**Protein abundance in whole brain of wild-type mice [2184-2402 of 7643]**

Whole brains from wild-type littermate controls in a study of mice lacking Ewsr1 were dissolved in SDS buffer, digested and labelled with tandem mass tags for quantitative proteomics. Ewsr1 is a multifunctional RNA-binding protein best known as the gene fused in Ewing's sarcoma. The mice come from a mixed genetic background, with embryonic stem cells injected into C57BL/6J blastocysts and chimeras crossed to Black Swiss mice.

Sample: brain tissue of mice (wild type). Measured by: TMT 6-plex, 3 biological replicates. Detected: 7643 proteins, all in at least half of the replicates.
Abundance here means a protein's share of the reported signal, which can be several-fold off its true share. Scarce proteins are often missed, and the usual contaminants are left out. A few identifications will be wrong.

| Rank | Gene name | Name | Share (ppm) |
| --- | --- | --- | --- |
| 2184 | Arl8b | ADP-ribosylation factor-like protein 8B | 98 |
| 2185 | Copg1 | Coatomer subunit gamma-1 | 98 |
| 2186 | Clcn3 | H(+)/Cl(-) exchange transporter 3 | 98 |
| 2187 | Ndufaf4 | NADH dehydrogenase [ubiquinone] 1 alpha subcomplex assembly factor 4 | 98 |
| 2188 | Nup205 | MCG21756, isoform CRA_a | 98 |
| 2189 | Pdxdc1 | Pyridoxal-dependent decarboxylase domain-containing protein 1 | 98 |
| 2190 | Setd7 | Histone-lysine N-methyltransferase SETD7 | 98 |
| 2191 | Ube2i | SUMO-conjugating enzyme UBC9 | 98 |
| 2192 | Spcs2 | Signal peptidase complex subunit 2 | 98 |
| 2193 | Acss1 | Acetyl-coenzyme A synthetase | 98 |
| 2194 | Vps41 | Vacuolar protein sorting-associated protein 41 homolog | 98 |
| 2195 | Gpc1 | Glypican-1 | 98 |
| 2196 | Manf | Mesencephalic astrocyte-derived neurotrophic factor | 98 |
| 2197 | Faah | Fatty-acid amide hydrolase 1 | 97 |
| 2198 | Kazn | Kazrin | 97 |
| 2199 | Homer2 | Homer protein homolog 2 | 97 |
| 2200 | Elfn2 | Protein phosphatase 1 regulatory subunit 29 | 97 |
| 2201 | Plcb3 | 1-phosphatidylinositol 4,5-bisphosphate phosphodiesterase beta-3 | 97 |
| 2202 | Fkbp1a | Peptidyl-prolyl cis-trans isomerase FKBP1A | 97 |
| 2203 | Vps8 | Vacuolar protein sorting-associated protein 8 homolog | 97 |
| 2204 | Tomm20 | Mitochondrial import receptor subunit TOM20 homolog | 97 |
| 2205 | Eif3g | Eukaryotic translation initiation factor 3 subunit G | 97 |
| 2206 | Ermp1 | Endoplasmic reticulum metallopeptidase 1 | 97 |
| 2207 | Rae1 | mRNA export factor | 97 |
| 2208 | Rbm22 | Pre-mRNA-splicing factor RBM22 | 97 |
| 2209 | Map3k4 | Mitogen-activated protein kinase kinase kinase 4 | 97 |
| 2210 | Cpt1a | Carnitine O-palmitoyltransferase 1, liver isoform | 97 |
| 2211 | Slc25a27 | Mitochondrial uncoupling protein 4 | 96 |
| 2212 | Ggt7 | Glutathione hydrolase 7 | 96 |
| 2213 | Abl2 | Abelson tyrosine-protein kinase 2 | 96 |
| 2214 | Arvcf | Splicing regulator ARVCF | 96 |
| 2215 | 2010012C16Rik | Mago nashi protein | 96 |
| 2216 | S100b | Protein S100 | 96 |
| 2217 | Nck1 | SH2/SH3 adapter protein Nck1 | 96 |
| 2218 | Clptm1 | Putative lipid scramblase CLPTM1 | 96 |
| 2219 | Rftn2 | Raftlin-2 | 96 |
| 2220 | Psme1 | Proteasome activator complex subunit 1 | 96 |
| 2221 | Grik2 | Glutamate receptor ionotropic, kainate 2 | 96 |
| 2222 | Sf3a3 | Splicing factor 3A subunit 3 | 96 |
| 2223 | Inpp5j | Phosphatidylinositol 4,5-bisphosphate 5-phosphatase A | 96 |
| 2224 | Gstk1 | Glutathione S-transferase kappa 1 | 96 |
| 2225 | Cdc42ep4 | Cdc42 effector protein 4 | 96 |
| 2226 | Gm10020 | Ribosomal protein L15 | 96 |
| 2227 | Clmn | Calmin | 96 |
| 2228 | Tsc1 | Hamartin | 96 |
| 2229 | Ankmy2 | Ankyrin repeat and MYND domain-containing protein 2 | 96 |
| 2230 | Stk39 | Serine/threonine kinase 39, STE20/SPS1 homolog (Yeast) | 96 |
| 2231 | Inf2 | Inverted formin-2 | 96 |
| 2232 | Kcnj10 | Kcnj10 protein | 96 |
| 2233 | Dzank1 | 6330439K17Rik protein | 96 |
| 2234 | Col1a1 | Collagen alpha-1(I) chain | 96 |
| 2235 | Dek | Protein DEK | 96 |
| 2236 | Rps20 | Small ribosomal subunit protein uS10 | 96 |
| 2237 | Coq9 | Ubiquinone biosynthesis protein COQ9, mitochondrial | 96 |
| 2238 | Lnpep | Leucyl-cystinyl aminopeptidase | 96 |
| 2239 | Kidins220 | Protein Kidins220 | 96 |
| 2240 | Thnsl1 | Threonine synthase-like 1 | 96 |
| 2241 | Trim32 | Tripartite motif protein 32, isoform CRA_b | 96 |
| 2242 | Ylpm1 | YLP motif-containing protein 1 | 96 |
| 2243 | Acsl4 | Long-chain-fatty-acid--CoA ligase 4 | 96 |
| 2244 | Plxnc1 | Plexin-C1 | 96 |
| 2245 | Sestd1 | SEC14 domain and spectrin repeat-containing protein 1 | 95 |
| 2246 | Psmd7 | 26S proteasome non-ATPase regulatory subunit 7 | 95 |
| 2247 | Aplp1 | Amyloid beta precursor like protein 1 | 95 |
| 2248 | Armc6 | Armadillo repeat-containing protein 6 | 95 |
| 2249 | Col12a1 | Collagen alpha-1(XII) chain | 95 |
| 2250 | Pcdh9 | Pcdh9 protein | 95 |
| 2251 | Habp4 | Intracellular hyaluronan-binding protein 4 | 95 |
| 2252 | Chmp5 | Charged multivesicular body protein 5 | 95 |
| 2253 | Cnnm1 | Metal transporter CNNM1 | 95 |
| 2254 | Sh3bgrl | Adapter Sh3bgrl | 95 |
| 2255 | Gstt1 | Glutathione S-transferase theta-1 | 95 |
| 2256 | Ccdc91 | Coiled-coil domain containing 91 | 95 |
| 2257 | Dennd5b | DENN domain-containing protein 5B | 95 |
| 2258 | Mpc1 | Mitochondrial pyruvate carrier 1 | 95 |
| 2259 | Sv2c | Synaptic vesicle glycoprotein 2C | 95 |
| 2260 | Mpdz | Multiple PDZ domain protein | 95 |
| 2261 | Abcd2 | ATP-binding cassette sub-family D member 2 | 94 |
| 2262 | Ly6h | Lymphocyte antigen 6 complex, locus H | 94 |
| 2263 | Mrpl12 | Large ribosomal subunit protein bL12m | 94 |
| 2264 | Acot11 | Acyl-coenzyme A thioesterase 11 | 94 |
| 2265 | Snrk | SNF related kinase | 94 |
| 2266 | Iqgap2 | IQ motif containing GTPase activating protein 2 | 94 |
| 2267 | Rnf14 | E3 ubiquitin-protein ligase RNF14 | 94 |
| 2268 | Ppm1e | Protein phosphatase 1E | 94 |
| 2269 | Sarm1 | NAD(+) hydrolase SARM1 | 94 |
| 2270 | Ube2m | NEDD8-conjugating enzyme Ubc12 | 94 |
| 2271 | Tiprl | TIP41-like protein | 94 |
| 2272 | Scn1a | Sodium channel protein type 1 subunit alpha | 94 |
| 2273 | Rufy2 | RUN and FYVE domain-containing protein 2 | 94 |
| 2274 | Mtcl1 | Microtubule cross-linking factor 1 | 94 |
| 2275 | Ube3c | Ubiquitin-protein ligase E3C | 94 |
| 2276 | Tars2 | Threonine--tRNA ligase, mitochondrial | 94 |
| 2277 | Fsd1l | FSD1-like protein | 94 |
| 2278 | Akr1b10 | MCG142264, isoform CRA_b | 94 |
| 2279 | Grm7 | Metabotropic glutamate receptor 7 | 94 |
| 2280 | Dnajb6 | DnaJ homolog subfamily B member 6 | 93 |
| 2281 | Ca4 | Carbonic anhydrase 4 | 93 |
| 2282 | Cdk5rap3 | Putative uncharacterized protein | 93 |
| 2283 | Oscp1 | Organic solute carrier protein 1 isoform | 93 |
| 2284 | Flad1 | FAD synthase | 93 |
| 2285 | Cdk16 | Putative uncharacterized protein | 93 |
| 2286 | Sh3bgrl2 | SH3 domain-binding glutamic acid-rich-like protein 2 | 93 |
| 2287 | Acy1 | Aminoacylase-1 | 93 |
| 2288 | Ppp2r5c | MKIAA0044 protein | 93 |
| 2289 | Psmb4 | Proteasome subunit beta type-4 | 93 |
| 2290 | Hcn1 | Potassium/sodium hyperpolarization-activated cyclic nucleotide-gated channel 1 | 93 |
| 2291 | Rasal2 | Protein Rasal2 | 93 |
| 2292 | Ces1c | Carboxylesterase 1C | 93 |
| 2293 | Fkbp5 | Putative uncharacterized protein | 93 |
| 2294 | Wdr11 | Bromodomain and WD repeat domain containing 2, isoform CRA_a | 92 |
| 2295 | Smpd3 | Sphingomyelin phosphodiesterase 3 | 92 |
| 2296 | Plcd1 | 1-phosphatidylinositol 4,5-bisphosphate phosphodiesterase delta-1 | 92 |
| 2297 | Rasa1 | Protein Rasa1 | 92 |
| 2298 | Ppm1g | Protein phosphatase 1G | 92 |
| 2299 | Rbbp7 | Histone-binding protein RBBP7 | 92 |
| 2300 | Cp | Ceruloplasmin | 92 |
| 2301 | Atrn | Attractin | 92 |
| 2302 | Trim46 | Tripartite motif-containing protein 46 | 92 |
| 2303 | Atg3 | Ubiquitin-like-conjugating enzyme ATG3 | 92 |
| 2304 | Blvrb | Biliverdin reductase B (Flavin reductase (NADPH)) | 92 |
| 2305 | Tsc22d1 | TSC22 domain family protein 1 | 92 |
| 2306 | Rgs6 | Regulator of G-protein signaling 6 | 92 |
| 2307 | Hecw2 | E3 ubiquitin-protein ligase HECW2 | 92 |
| 2308 | Slc25a1 | Tricarboxylate transport protein, mitochondrial | 92 |
| 2309 | Fam98b | Protein FAM98B | 92 |
| 2310 | Dnm2 | Dynamin-2 | 92 |
| 2311 | Arfip1 | Arfaptin-1 | 92 |
| 2312 | Cpsf1 | Cleavage and polyadenylation specificity factor subunit 1 | 92 |
| 2313 | Impact | Protein IMPACT | 92 |
| 2314 | Ephb2 | Ephrin type-B receptor 2 | 91 |
| 2315 | Rps6ka2 | Ribosomal protein S6 kinase alpha-2 | 91 |
| 2316 | Ubl4 | Ubiquitin-like protein GDX | 91 |
| 2317 | Smcr8 | Guanine nucleotide exchange protein SMCR8 | 91 |
| 2318 | Hnmt | Histamine N-methyltransferase | 91 |
| 2319 | Rpl14 | Large ribosomal subunit protein eL14 | 91 |
| 2320 | Atrx | Transcriptional regulator ATRX | 91 |
| 2321 | Fundc2 | FUN14 domain-containing protein 2 | 91 |
| 2322 | Rpl32 | Large ribosomal subunit protein eL32 | 91 |
| 2323 | Enoph1 | Enolase-phosphatase E1 | 91 |
| 2324 | Eif3i | Eukaryotic translation initiation factor 3 subunit I | 91 |
| 2325 | Tbk1 | TANK-binding kinase 1 | 91 |
| 2326 | Rbm39 | RNA-binding protein 39 | 91 |
| 2327 | Reep2 | Receptor expression-enhancing protein 2 | 91 |
| 2328 | Armt1 | Damage-control phosphatase ARMT1 | 91 |
| 2329 | Nub1 | RIKEN cDNA 6330412F12, isoform CRA_e | 91 |
| 2330 | Ist1 | IST1 homolog | 91 |
| 2331 | Armc1 | Armadillo repeat-containing protein 1 | 91 |
| 2332 | Mrpl37 | Large ribosomal subunit protein mL37 | 91 |
| 2333 | Tm9sf2 | Putative uncharacterized protein | 91 |
| 2334 | Hist1h1c | Histone cluster 1, H1c | 91 |
| 2335 | Gnpda2 | Glucosamine-6-phosphate deaminase 2 | 90 |
| 2336 | Mtfp1 | Putative uncharacterized protein | 90 |
| 2337 | Sbf2 | Myotubularin-related protein 13 | 90 |
| 2338 | Trip11 | Thyroid hormone receptor interactor 11 | 90 |
| 2339 | Prnp | Major prion protein | 90 |
| 2340 | Xpo5 | Exportin 5 | 90 |
| 2341 | Tbrg4 | FAST kinase domain-containing protein 4 | 90 |
| 2342 | Mrps30 | Large ribosomal subunit protein mL65 | 90 |
| 2343 | Rdh14 | Retinol dehydrogenase 14 | 90 |
| 2344 | Serpina1d | Alpha-1-antitrypsin 1-4 | 90 |
| 2345 | Ubfd1 | Ubiquitin domain-containing protein UBFD1 | 90 |
| 2346 | Gldc | Glycine dehydrogenase (decarboxylating), mitochondrial | 90 |
| 2347 | Fat2 | Protocadherin Fat 2 | 90 |
| 2348 | Chn1 | N-chimaerin | 90 |
| 2349 | Wasl | Wiskott-Aldrich syndrome-like (Human) | 90 |
| 2350 | Slc9a1 | Sodium/hydrogen exchanger 1 | 90 |
| 2351 | Gigyf2 | GRB10-interacting GYF protein 2 | 90 |
| 2352 | Mrps27 | Small ribosomal subunit protein mS27 | 90 |
| 2353 | Atg16l1 | Autophagy-related protein 16-1 | 90 |
| 2354 | Dap3 | 28S ribosomal protein S29, mitochondrial | 90 |
| 2355 | Usp11 | Ubiquitin carboxyl-terminal hydrolase 11 | 90 |
| 2356 | Cryzl1 | Quinone oxidoreductase-like protein 1 | 89 |
| 2357 | Lypla2 | Acyl-protein thioesterase 2 | 89 |
| 2358 | Abhd6 | Monoacylglycerol lipase ABHD6 | 89 |
| 2359 | Ergic1 | MKIAA1181 protein | 89 |
| 2360 | Cmpk2 | UMP-CMP kinase 2, mitochondrial | 89 |
| 2361 | Hbb-b2 | Beta-2-globin | 89 |
| 2362 | Ppm1f | Protein phosphatase 1F | 89 |
| 2363 | Abcf1 | ATP-binding cassette sub-family F member 1 | 89 |
| 2364 | Plpp3 | Phospholipid phosphatase 3 | 89 |
| 2365 | Chmp1a | Charged multivesicular body protein 1a | 89 |
| 2366 | Bpnt1 | Putative uncharacterized protein | 89 |
| 2367 | Ttc1 | Putative uncharacterized protein | 89 |
| 2368 | Rab15 | Ras-related protein Rab-15 | 89 |
| 2369 | Apc | Adenomatosis polyposis coli | 89 |
| 2370 | Lbr | Delta(14)-sterol reductase LBR | 89 |
| 2371 | Prkcd | Protein kinase C delta type | 89 |
| 2372 | Ndrg1 | N-myc downstream regulated gene 1 | 89 |
| 2373 | Bckdha | 2-oxoisovalerate dehydrogenase subunit alpha, mitochondrial | 89 |
| 2374 | Armc8 | Armadillo repeat containing 8, isoform CRA_b | 89 |
| 2375 | Nova1 | RNA-binding protein Nova-1 | 88 |
| 2376 | Fbxo2 | Putative uncharacterized protein | 88 |
| 2377 | Vti1a | Vesicle transport through interaction with t-SNAREs homolog 1A (Yeast), isoform CRA_d | 88 |
| 2378 | Echdc1 | Ethylmalonyl-CoA decarboxylase | 88 |
| 2379 | Ncor2 | Nuclear receptor corepressor 2 | 88 |
| 2380 | Vps16 | Vacuolar protein sorting 16 (Yeast) | 88 |
| 2381 | Plxna2 | Plexin-A2 | 88 |
| 2382 | Yme1l1 | ATP-dependent zinc metalloprotease YME1L1 | 88 |
| 2383 | Gprin3 | GPRIN family member 3 | 88 |
| 2384 | Ppp1r12c | Protein phosphatase 1 regulatory subunit 12C | 88 |
| 2385 | H2ax | Histone H2AX | 88 |
| 2386 | Nap1l1 | Nucleosome assembly protein 1-like 1 | 88 |
| 2387 | Stat5b | Signal transducer and activator of transcription 5B | 88 |
| 2388 | Ranbp3 | Ran-binding protein 3 | 88 |
| 2389 | Pnp | Purine nucleoside phosphorylase | 88 |
| 2390 | Srgap1 | SLIT-ROBO Rho GTPase-activating protein 1 | 88 |
| 2391 | Chmp2a | Charged multivesicular body protein 2a | 88 |
| 2392 | Prkaa1 | 5'-AMP-activated protein kinase catalytic subunit alpha-1 | 88 |
| 2393 | Usp4 | Ubiquitin carboxyl-terminal hydrolase 4 | 88 |
| 2394 | Gm20498 | Protein Gm20498 | 88 |
| 2395 | Mrps9 | Small ribosomal subunit protein uS9m | 88 |
| 2396 | Isyna1 | Inositol-3-phosphate synthase 1 | 88 |
| 2397 | Asap2 | Arf-GAP with SH3 domain, ANK repeat and PH domain-containing protein 2 | 88 |
| 2398 | Itih3 | Inter-alpha-trypsin inhibitor heavy chain H3 | 88 |
| 2399 | Gemin5 | Gem-associated protein 5 | 87 |
| 2400 | Rab11fip2 | Rab11 family-interacting protein 2 | 87 |
| 2401 | Slc25a10 | Mitochondrial dicarboxylate carrier | 87 |
| 2402 | Wbp11 | Putative uncharacterized protein | 87 |